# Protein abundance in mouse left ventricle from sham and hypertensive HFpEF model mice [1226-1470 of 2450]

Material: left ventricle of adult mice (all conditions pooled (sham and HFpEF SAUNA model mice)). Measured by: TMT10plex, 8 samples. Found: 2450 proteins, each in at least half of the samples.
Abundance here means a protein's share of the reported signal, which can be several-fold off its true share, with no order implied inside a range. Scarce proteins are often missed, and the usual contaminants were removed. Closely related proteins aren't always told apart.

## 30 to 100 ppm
gene	description
Aak1	AP2-associated protein kinase 1
Abhd14b	Putative protein-lysine deacylase ABHD14B
Abr/Bcr	Active breakpoint cluster region-related protein
Acp6	Lysophosphatidic acid phosphatase type 6
Actr10	Actin-related protein 10
Adprs	ADP-ribosylhydrolase ARH3
Ahcy	Adenosylhomocysteinase
Ahsa1	Activator of 90 kDa heat shock protein ATPase homolog 1
Aimp2	Aminoacyl tRNA synthase complex-interacting multifunctional protein 2
Akr1e2	1,5-anhydro-D-fructose reductase
Aldh3a2	Aldehyde dehydrogenase family 3 member A2
Aldh7a1	Alpha-aminoadipic semialdehyde dehydrogenase
Aldoc	Fructose-bisphosphate aldolase C
Amdhd2	N-acetylglucosamine-6-phosphate deacetylase
Ank3	Ankyrin-3
Arcn1	Coatomer subunit delta
Arfgap2	ADP-ribosylation factor GTPase-activating protein 2
Arhgdib	Rho GDP-dissociation inhibitor 2
Atp6v1e1	V-type proton ATPase subunit E 1
Bcap29	B-cell receptor-associated protein 29
Blvra	Biliverdin reductase A
Bola1	BolA-like protein 1
Bpnt1	3'(2'),5'-bisphosphate nucleotidase 1
Btf3	Transcription factor BTF3
Cacnb2	Voltage-dependent L-type calcium channel subunit beta-2
Cacybp	Calcyclin-binding protein
Cap1	Adenylyl cyclase-associated protein 1
Capn1	Calpain-1 catalytic subunit
Caprin1	Caprin-1
Cars1	Cysteine--tRNA ligase, cytoplasmic
Cast	Calpastatin
Ccdc51	Mitochondrial potassium channel
Ccdc90b	Coiled-coil domain-containing protein 90B, mitochondrial
Cd81	CD81 antigen
Cdh5	Cadherin-5
Cdk5	Cyclin-dependent kinase 5
Cdv3	Protein CDV3
Cenpv	Centromere protein V
Cfd	Complement factor D
Cfi	Complement factor I
Chchd6	MICOS complex subunit Mic25
Chmp4b	Charged multivesicular body protein 4b
Cisd3	CDGSH iron-sulfur domain-containing protein 3, mitochondrial
Clpb	Mitochondrial disaggregase
Coa3	Cytochrome c oxidase assembly factor 3 homolog, mitochondrial
Coa6	Cytochrome c oxidase assembly factor 6 homolog
Cobll1	Cordon-bleu protein-like 1
Col18a1	Collagen alpha-1(XVIII) chain
Comt	Catechol O-methyltransferase
Copb2	Coatomer subunit beta'
Cops6	COP9 signalosome complex subunit 6
Coro1a	Coronin-1A
Cryz	Quinone oxidoreductase
Cst3	Cystatin-C
Cttn	Src substrate cortactin
Cul2	Cullin-2
Cul3	Cullin-3
Czib	CXXC motif containing zinc binding protein
Daam1	Disheveled-associated activator of morphogenesis 1
Dbnl	Drebrin-like protein
Dcakd	Dephospho-CoA kinase domain-containing protein
Ddx19a	ATP-dependent RNA helicase DDX19A
Dhrs7b	Dehydrogenase/reductase SDR family member 7B
Dhrs7c	Dehydrogenase/reductase SDR family member 7C
Dnm2	Dynamin-2
Dpy30	Protein dpy-30 homolog
Dtymk	Thymidylate kinase
Dusp23	Dual specificity protein phosphatase 23
Ecsit	Evolutionarily conserved signaling intermediate in Toll pathway, mitochondrial
Edf1	Endothelial differentiation-related factor 1
Ehbp1l1	EH domain-binding protein 1-like protein 1
Eif2s3x	Eukaryotic translation initiation factor 2 subunit 3, X-linked
Eif3g	Eukaryotic translation initiation factor 3 subunit G
Eif3j1/Eif3j2	Eukaryotic translation initiation factor 3 subunit J-A
Erc1	ELKS/Rab6-interacting/CAST family member 1
Erlin2/Erlin1	Erlin-2
Esd	S-formylglutathione hydrolase
Esyt1	Extended synaptotagmin-1
Etf1	Eukaryotic peptide chain release factor subunit 1
Etfrf1	Electron transfer flavoprotein regulatory factor 1
F13a1	Coagulation factor XIII A chain
Fbp2	Fructose-1,6-bisphosphatase isozyme 2
Fis1	Mitochondrial fission 1 protein
Flii	Protein flightless-1 homolog
Fmc1	Protein FMC1 homolog
Fn3k	Fructosamine-3-kinase
Fundc2	FUN14 domain-containing protein 2
Fxr2	RNA-binding protein FXR2
G3bp1	Ras GTPase-activating protein-binding protein 1
Ganab	Neutral alpha-glucosidase AB
Gbp2	Guanylate-binding protein 2
Gcn1	Stalled ribosome sensor GCN1
Ggct	Gamma-glutamylcyclotransferase
Glrx2	Glutaredoxin-2, mitochondrial
Gna11	Guanine nucleotide-binding protein subunit alpha-11
Gsk3a	Glycogen synthase kinase-3 alpha
Gspt1/Gspt2	Eukaryotic peptide chain release factor GTP-binding subunit ERF3A
Gsr	Glutathione reductase, mitochondrial
H2az2/H2az1	Histone H2A.V
Hars1	Histidine--tRNA ligase, cytoplasmic
Hcfc1	Host cell factor 1
Hectd1	E3 ubiquitin-protein ligase HECTD1
Hhatl	Protein-cysteine N-palmitoyltransferase HHAT-like protein
Hnrnpa1	Heterogeneous nuclear ribonucleoprotein A1
Hnrnpab	Heterogeneous nuclear ribonucleoprotein A/B
Hnrnpc	Heterogeneous nuclear ribonucleoproteins C1/C2
Hspa12b	Heat shock 70 kDa protein 12B
Ighg1	Ig gamma-1 chain C region secreted form
Impa2	Inositol monophosphatase 2
Isoc2a	Isochorismatase domain-containing protein 2A
Itih3	Inter-alpha-trypsin inhibitor heavy chain H3
Kcnj11	ATP-sensitive inward rectifier potassium channel 11
Krt19/Krt17	Keratin, type I cytoskeletal 19
Krt8	Keratin, type II cytoskeletal 8
Lamtor1	Ragulator complex protein LAMTOR1
Lamtor3	Ragulator complex protein LAMTOR3
Lman1	Protein ERGIC-53
Lpp	Lipoma-preferred partner homolog
Lrrc59	Leucine-rich repeat-containing protein 59
Lsm8	U6 snRNA-associated Sm-like protein LSm8
Luc7l2	Putative RNA-binding protein Luc7-like 2
Ly6c1/Ly6c2	Lymphocyte antigen 6C1
Lypla2	Acyl-protein thioesterase 2
Lyrm7	Complex III assembly factor LYRM7
Mbnl1	Muscleblind-like protein 1
Mbp	Myelin basic protein
Mff	Mitochondrial fission factor
Mmab	Corrinoid adenosyltransferase MMAB
Mrpl17	Large ribosomal subunit protein bL17m
Mrpl2	Large ribosomal subunit protein uL2m
Mrpl40	Large ribosomal subunit protein mL40
Mrpl55	Large ribosomal subunit protein mL55
Mrps26	Small ribosomal subunit protein mS26
Mrps28	Small ribosomal subunit protein bS1m
Mt1	Metallothionein-1
Mtcl2	Microtubule cross-linking factor 2
Mtco1	Cytochrome c oxidase subunit 1
Mterf2	Transcription termination factor 2, mitochondrial
Mtif2	Translation initiation factor IF-2, mitochondrial
Mtx1	Metaxin-1
Naa15	N-alpha-acetyltransferase 15, NatA auxiliary subunit
Nap1l4	Nucleosome assembly protein 1-like 4
Nars1	Asparagine--tRNA ligase, cytoplasmic
Naxd	ATP-dependent (S)-NAD(P)H-hydrate dehydratase
Ndufb1	NADH dehydrogenase [ubiquinone] 1 beta subcomplex subunit 1
Ndufv3	NADH dehydrogenase [ubiquinone] flavoprotein 3, mitochondrial
Nherf2	Na(+)/H(+) exchange regulatory cofactor NHE-RF2
Nhlrc2	NHL repeat-containing protein 2
Nomo1	BOS complex subunit NOMO1
Nubpl	Iron-sulfur cluster transfer protein NUBPL
Nudc	Nuclear migration protein nudC
Numa1	Nuclear mitotic apparatus protein 1
Osbpl8	Oxysterol-binding protein-related protein 8
Otud6b	Deubiquitinase OTUD6B
Palm	Paralemmin-1
Pars2	Probable proline--tRNA ligase, mitochondrial
Pcna	Proliferating cell nuclear antigen
Pde12	2',5'-phosphodiesterase 12
Pfdn2	Prefoldin subunit 2
Phldb1	Pleckstrin homology-like domain family B member 1
Phyh	Phytanoyl-CoA dioxygenase, peroxisomal
Picalm	Phosphatidylinositol-binding clathrin assembly protein
Pitpna	Phosphatidylinositol transfer protein alpha isoform
Plcd1	1-phosphatidylinositol 4,5-bisphosphate phosphodiesterase delta-1
Pmm2	Phosphomannomutase 2
Podxl	Podocalyxin
Popdc1	Popeye domain-containing protein 1
Postn	Periostin
Ppm1b	Protein phosphatase 1B
Ppm1f	Protein phosphatase 1F
Ppox	Protoporphyrinogen oxidase
Ppp1r12a	Protein phosphatase 1 regulatory subunit 12A
Ppp1r13l	RelA-associated inhibitor
Prkaca	cAMP-dependent protein kinase catalytic subunit alpha
Psma5	Proteasome subunit alpha type-5
Psmb7	Proteasome subunit beta type-7
Psme2	Proteasome activator complex subunit 2
Ptcd3	Small ribosomal subunit protein mS39
Rab11fip5	Rab11 family-interacting protein 5
Rab12	Ras-related protein Rab-12
Rab5a	Ras-related protein Rab-5A
Rab8a	Ras-related protein Rab-8A
Rcc1	Regulator of chromosome condensation
Rdh13	Retinol dehydrogenase 13
Reep5	Receptor expression-enhancing protein 5
Rhot1	Mitochondrial Rho GTPase 1
RO60	RNA-binding protein Ro60
Rpl17	Large ribosomal subunit protein uL22
Rpl22	Large ribosomal subunit protein eL22
Rpl35a	Large ribosomal subunit protein eL33
Rpl37	Large ribosomal subunit protein eL37
Rps10	Small ribosomal subunit protein eS10
Rps14	Small ribosomal subunit protein uS11
Rps23	Small ribosomal subunit protein uS12
Rras2	Ras-related protein R-Ras2
RTRAF	RNA transcription, translation and transport factor protein
Sar1b	Small COPII coat GTPase SAR1B
Sarnp	SAP domain-containing ribonucleoprotein
Sars1	Serine--tRNA ligase, cytoplasmic
Scrn3	Secernin-3
Sec31a	Protein transport protein Sec31A
Serping1	Plasma protease C1 inhibitor
Skt	Sickle tail protein
Slc25a22	Mitochondrial glutamate carrier 1
Smtn	Smoothelin
Snd1	Staphylococcal nuclease domain-containing protein 1
Snrpg	Small nuclear ribonucleoprotein G
Snx2	Sorting nexin-2
Snx5	Sorting nexin-5
Srrt	Serrate RNA effector molecule homolog
Srsf5	Serine/arginine-rich splicing factor 5
Stat5b	Signal transducer and activator of transcription 5B
Stk24	Serine/threonine-protein kinase 24
Stub1	E3 ubiquitin-protein ligase CHIP
Sumo2	Small ubiquitin-related modifier 2
Supv3l1	ATP-dependent RNA helicase SUPV3L1, mitochondrial
Sync	Syncoilin
Tacc2	Transforming acidic coiled-coil-containing protein 2
Tagln	Transgelin
Tardbp	TAR DNA-binding protein 43
Tars3	Threonine--tRNA ligase 2, cytoplasmic
Thbs1	Thrombospondin-1
Tigar	Fructose-2,6-bisphosphatase TIGAR
Timm8b	Mitochondrial import inner membrane translocase subunit Tim8 B
Tinagl1	Tubulointerstitial nephritis antigen-like
Tmem38a	Trimeric intracellular cation channel type A
Tmem65	Transmembrane protein 65
Tmx1	Thioredoxin-related transmembrane protein 1
Tmx3	Protein disulfide-isomerase TMX3
Tnks1bp1	182 kDa tankyrase-1-binding protein
Tom1l2	TOM1-like protein 2
Tomm22	Mitochondrial import receptor subunit TOM22 homolog
Tomm40	Mitochondrial import receptor subunit TOM40 homolog
Top2b	DNA topoisomerase 2-beta
Tpr	Nucleoprotein TPR
Trip10	Cdc42-interacting protein 4
Tubb3	Tubulin beta-3 chain
Txndc17	Thioredoxin domain-containing protein 17
Txndc5	Thioredoxin domain-containing protein 5
U2af2	Splicing factor U2AF 65 kDa subunit
Vamp3	Vesicle-associated membrane protein 3
Vps4b	Vacuolar protein sorting-associated protein 4B
Wfs1	Wolframin
Xpnpep1	Xaa-Pro aminopeptidase 1
Yars1	Tyrosine--tRNA ligase, cytoplasmic